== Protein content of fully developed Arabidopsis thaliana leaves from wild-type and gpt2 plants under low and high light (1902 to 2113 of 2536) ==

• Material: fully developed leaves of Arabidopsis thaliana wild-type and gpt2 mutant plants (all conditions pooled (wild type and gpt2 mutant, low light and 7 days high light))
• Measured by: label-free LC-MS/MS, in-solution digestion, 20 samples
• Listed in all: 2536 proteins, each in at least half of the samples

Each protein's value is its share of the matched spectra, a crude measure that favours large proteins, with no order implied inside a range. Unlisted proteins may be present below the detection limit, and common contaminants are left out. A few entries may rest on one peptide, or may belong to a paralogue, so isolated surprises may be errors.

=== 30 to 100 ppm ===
• 4CLL5 Peroxisomal OPC-8:0-CoA ligase 1
• AATP1 ADP,ATP carrier protein 1, chloroplastic
• ABC1K3 Protein ACTIVITY OF BC1 COMPLEX KINASE 3, chloroplastic
• ABCC2 ABC transporter D family member 2, chloroplastic
• ACCT1 Acetyl-CoA acetyltransferase 1
• ACX1 Peroxisomal acyl-coenzyme A oxidase 1
• AGO1 Protein argonaute 1
• AGT2 Alanine--glyoxylate aminotransferase 2 homolog 1, mitochondrial
• AIG2A Protein AIG2 A
• ANN4 Annexin D4
• APG GDSL esterase/lipase APG
• APX6 Putative L-ascorbate peroxidase 6
• At1g02080 Uncharacterized protein At1g02080
• At1g05320 Uncharacterized protein At1g05320
• At1g10590 At1g10590/F20B24_1
• At1g15270 Translation machinery associated TMA7
• AT1G16560 Per1-like family protein
• AT1G20225.1 Thioredoxin superfamily protein
• At1g21670 LOCATED IN: cell wall, plant-type cell wall
• At1g24610 SET domain-containing protein
• At1g31730 AP-4 complex subunit epsilon
• At1g48440 B-cell receptor-associated 31-like
• At1g49975 AT1G49975 protein
• At1g52670 biotin/lipoyl attachment domain-containing protein
• At1g63610 similar to unknown protein
• At1g73230 Nascent polypeptide-associated complex subunit beta
• At1g76020 Thioredoxin superfamily protein
• At1g78140 Uncharacterized methyltransferase At1g78140, chloroplastic
• AT2G18740.1 small nuclear ribonucleoprotein E, putative / snRNP-E, putative / Sm protein E, putative
• At2g21160 Translocon-associated protein subunit alpha
• At2g23940 Protein of unknown function (DUF788)
• AT2G26500 cytochrome b6f complex subunit (petM), putative
• At2g29340 Tropinone reductase homolog At2g29340
• At2g36835 (thale cress) hypothetical protein
• At2g39960 Signal peptidase complex subunit 2
• At2g41950 similar to unnamed protein product
• AT2G44820 similar to unnamed protein product
• At3g02760 Histidine--tRNA ligase, cytoplasmic
• At3g02770/At5g16450 Putative 4-hydroxy-4-methyl-2-oxoglutarate aldolase 1
• At3g03920 Putative H/ACA ribonucleoprotein complex subunit 1-like protein 1
• At3g03980 NADPH-dependent aldehyde reductase-like protein, chloroplastic
• At3g09050 similar to unknown
• At3g12050 Aha1 domain-containing protein
• At3g12345 similar to Os06g0484500
• At3g15020 Malate dehydrogenase 2, mitochondrial
• At3g15110 similar to unnamed protein product
• At3g21360 Clavaminate synthase-like protein At3g21360
• At3g26460 major latex protein-related / MLP-related
• At3g45050 At3g45050
• At3g46100 Histidine--tRNA ligase, chloroplastic/mitochondrial
• At3g47590 esterase/lipase/thioesterase family protein
• AT3G47800.1 aldose 1-epimerase family protein
• At3g51000 epoxide hydrolase, putative
• AT3G52500.1 aspartyl protease family protein
• At3g53970 Probable proteasome inhibitor
• At3g59840 Allyl alcohol dehydrogenase-like protein
• At3g62580 similar to late embryogenesis abundant domain-containing protein / LEA domain-containing protein
• At4g01883 Polyketide cyclase / dehydrase and lipid transport protein
• At4g10300 RmlC-like cupins superfamily protein
• At4g18030 Probable methyltransferase PMT14
• At4g24090 Uncharacterized protein AT4g24090
• At4g27580 unknown protein
• AT4G30720.1 oxidoreductase
• At4g39756 Putative F-box/kelch-repeat protein At4g39756
• At5g02560 Probable histone H2A.4
• At5g16150 Plastidic glucose transporter 4
• At5g16400 Thioredoxin F2, chloroplastic
• At5g22880 Histone H2B.10
• At5g23920 unknown protein
• AT5G38530.1 tryptophan synthase-related
• At5g38980 unknown protein
• At5g42220 ubiquitin family protein
• At5g53850 Probable bifunctional methylthioribulose-1-phosphate dehydratase/enolase-phosphatase E1
• At5g57040 lactoylglutathione lyase family protein / glyoxalase I family protein
• At5g63680 pyruvate kinase, putative
• At5g65750 2-oxoglutarate dehydrogenase E1 component, putative / oxoglutarate decarboxylase, putative / alpha-ketoglutaric dehydrogenase, putative
• ATO Splicing factor SF3a60 homolog
• ATR2 NADPH--cytochrome P450 reductase 2
• ATXR5 Histone-lysine N-methyltransferase ATXR5
• B''BETA/B''GAMMA Serine/threonine protein phosphatase 2A regulatory subunit B''beta
• BASS4 Probable sodium/metabolite cotransporter BASS4, chloroplastic
• BG3 Probable glucan endo-1,3-beta-glucosidase BG3
• BGAL1 Beta-galactosidase 1
• BGAL2 Beta-galactosidase 2
• BGLU42 Beta-glucosidase 42
• BGLU8 Beta-glucosidase 8
• BIP2 Heat shock 70 kDa protein BIP2
• BTF3 Basic transcription factor 3
• CCaP1 Cytosolic calcium-binding protein 1
• CDI Protein CDI
• CHMP1B ESCRT-related protein CHMP1B
• CLC2 Clathrin light chain 2
• CLPC2 Chaperone protein ClpC2, chloroplastic
• CRR42 Protein CHLORORESPIRATORY REDUCTION 42, chloroplastic
• CSP2 Cold shock protein 2
• CYP19-4 Peptidyl-prolyl cis-trans isomerase CYP19-4
• CYP20-1 Peptidyl-prolyl cis-trans isomerase CYP20-1
• CYP71B7 Cytochrome P450 71B7
• DAAT D-amino-acid transaminase, chloroplastic
• DRG3 Developmentally-regulated G-protein 3
• DRP3A Dynamin-related protein 3A
• DTX52 Protein DETOXIFICATION 52
• EIF4E1 Eukaryotic translation initiation factor 4E-1
• ENODL17 Early nodulin-like protein 17
• ENT1 Equilibrative nucleotide transporter 1
• FAD7 sn-2 acyl-lipid omega-3 desaturase (ferredoxin), chloroplastic
• FAH Fumarylacetoacetase
• FKBP15-1 Peptidyl-prolyl cis-trans isomerase FKBP15-1
• FTSHI1 Probable inactive ATP-dependent zinc metalloprotease FTSHI 1, chloroplastic
• GDH2 Glycine cleavage system H protein 2, mitochondrial
• GDI2 Guanosine nucleotide diphosphate dissociation inhibitor 2
• GH9B16 Endoglucanase 22
• GLX2-2 Hydroxyacylglutathione hydrolase cytoplasmic
• GLX2-4 Probable hydroxyacylglutathione hydrolase 2, chloroplastic
• GPAT4 Glycerol-3-phosphate 2-O-acyltransferase 4
• GRXC4 Glutaredoxin-C4
• GSTU16 Glutathione S-transferase U16
• GSTZ1 Glutathione S-transferase Z1
• HEME1 Uroporphyrinogen decarboxylase 1, chloroplastic
• HEXO3 Beta-hexosaminidase 3
• HLB1 Protein HLB1
• ISS1 Aromatic aminotransferase ISS1
• LACS6 Long chain acyl-CoA synthetase 6, peroxisomal
• LESV Protein LIKE EARLY STARVATION, chloroplastic
• LIR1 Light-regulated protein 1, chloroplastic
• LPCAT1 Lysophospholipid acyltransferase 1
• LRX3 Leucine-rich repeat extensin-like protein 3
• LTD Protein LHCP TRANSLOCATION DEFECT
• LTP5 Non-specific lipid-transfer protein 5
• MAM3 Methylthioalkylmalate synthase 3, chloroplastic
• MCCA Methylcrotonoyl-CoA carboxylase subunit alpha, mitochondrial
• MIC10 MICOS complex subunit MIC10
• MLO2 MLO-like protein 2
• MPC1 Mitochondrial pyruvate carrier 1
• MSI4 WD-40 repeat-containing protein MSI4
• MSL1 Mechanosensitive ion channel protein 1, mitochondrial
• ndhE NAD(P)H-quinone oxidoreductase subunit 4L, chloroplastic
• ndhO NAD(P)H-quinone oxidoreductase subunit O, chloroplastic
• NIFU2 NifU-like protein 2, chloroplastic
• NOI4 Protein NOI4
• NRAMP4 Metal transporter Nramp4
• NUCL1 Nucleolin 1
• NUDT2 Nudix hydrolase 2
• NUP50A Nuclear pore complex protein NUP50A
• OTU2 OVARIAN TUMOR DOMAIN-containing deubiquitinating enzyme 2
• PAP10 Purple acid phosphatase 10
• PBB1 Proteasome subunit beta type-7-A
• PBC1 Proteasome subunit beta type-3-A
• PCNA2 Proliferating cell nuclear antigen 2
• PECT1 Ethanolamine-phosphate cytidylyltransferase
• PFK5 ATP-dependent 6-phosphofructokinase 5, chloroplastic
• PHOS32 Universal stress protein PHOS32
• PKP2 Plastidial pyruvate kinase 2
• PP2A2 Serine/threonine-protein phosphatase PP2A-2 catalytic subunit
• PP2A3/PP2A4 Serine/threonine-protein phosphatase PP2A-3 catalytic subunit
• PP2AA2 Serine/threonine-protein phosphatase 2A 65 kDa regulatory subunit A beta isoform
• PP2AB1 Serine/threonine protein phosphatase 2A 55 kDa regulatory subunit B alpha isoform
• PRF3 Profilin-3
• PSL5 Probable glucan 1,3-alpha-glucosidase
• PVA12 Vesicle-associated protein 1-2
• PYD2 Dihydropyrimidinase
• RACK1C Small ribosomal subunit protein RACK1x
• RBG2 Glycine-rich RNA-binding protein 2, mitochondrial
• RBG5 Glycine-rich RNA-binding protein 5, mitochondrial
• REM21 B3 domain-containing protein REM21
• RPL28C Large ribosomal subunit protein eL28y
• RPL35 Large ribosomal subunit protein bL35c
• RPL5B Large ribosomal subunit protein uL18y
• RPL7AB Large ribosomal subunit protein eL8y
• RPL8C Large ribosomal subunit protein uL2x
• RPN9A 26S proteasome non-ATPase regulatory subunit 13 homolog A
• RPP1B Large ribosomal subunit protein P1z
• RPP3B Large ribosomal subunit protein P3y
• RPS11C Small ribosomal subunit protein uS17x
• RPS24B Small ribosomal subunit protein eS24y
• RPS28A Small ribosomal subunit protein eS28z/eS28y
• RPS28C Small ribosomal subunit protein eS28x
• RPS30A Small ribosomal subunit protein eS30z/eS30y/eS30x
• RPS7A Small ribosomal subunit protein eS7z
• SCPL8 Serine carboxypeptidase-like 8
• SDH2-1 Succinate dehydrogenase [ubiquinone] iron-sulfur subunit 1, mitochondrial
• SDP6 Glycerol-3-phosphate dehydrogenase SDP6, mitochondrial
• SEC221 25.3 kDa vesicle transport protein SEC22-1
• SEOB Protein SIEVE ELEMENT OCCLUSION B
• SGT1B Protein SGT1 homolog B
• SKL2 Probable inactive shikimate kinase like 2, chloroplastic
• SMT2 24-methylenesterol C-methyltransferase 2
• SNF4 Sucrose nonfermenting 4-like protein
• SNX2A Sorting nexin 2A
• SOT11 Cytosolic sulfotransferase 11
• SOT17 Cytosolic sulfotransferase 17
• SQD2 Sulfoquinovosyl transferase SQD2
• SSL9 Protein STRICTOSIDINE SYNTHASE-LIKE 9
• STT3A Dolichyl-diphosphooligosaccharide--protein glycosyltransferase subunit STT3A
• SYP51 Syntaxin-51
• SYT5 Synaptotagmin-5
• TIF3K1 Eukaryotic translation initiation factor 3 subunit K
• TIM9 Mitochondrial import inner membrane translocase subunit TIM9
• TIP2-1 Aquaporin TIP2-1
• TIR Toll/interleukin-1 receptor-like protein
• TOL1 TOM1-like protein 1
• TOM9-2 Mitochondrial import receptor subunit TOM9-2
• UGT71B2 UDP-glycosyltransferase 71B2
• UMK3 UMP-CMP kinase 3
• VAMP713 Vesicle-associated membrane protein 713
• VHA-d2 V-type proton ATPase subunit d2
• VHA-G2 V-type proton ATPase subunit G2
• VPS32.1/VPS32.2 Vacuolar protein sorting-associated protein 32 homolog 1
• VTE4 Tocopherol O-methyltransferase, chloroplastic
• WAK1 Wall-associated receptor kinase 1
• WHY3 Single-stranded DNA-binding protein WHY3, chloroplastic
• ycf4 Photosystem I assembly protein Ycf4